NADH-ubiquinone oxidoreductase chain 1 (mt-nd1) in Danio rerio

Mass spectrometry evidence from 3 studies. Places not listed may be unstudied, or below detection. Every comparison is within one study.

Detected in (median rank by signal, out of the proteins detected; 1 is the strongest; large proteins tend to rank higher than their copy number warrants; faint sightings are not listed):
• larva  rank 1800 of 6000 (1 study)
• PAC2 cells  rank 2000 of 6400 (1 study)

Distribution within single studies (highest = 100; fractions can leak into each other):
• fractions of heart ventricle: decellularized extracellular matrix 100, half-decellularized extracellular matrix 71, whole 31

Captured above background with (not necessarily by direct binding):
• ventricles of adult zebrafish hearts | fully decellularized vs native whole ventricles | 3.3-fold (n=3)
• ventricles of adult zebrafish hearts | half-decellularized vs native whole ventricles | 2.3-fold (n=3)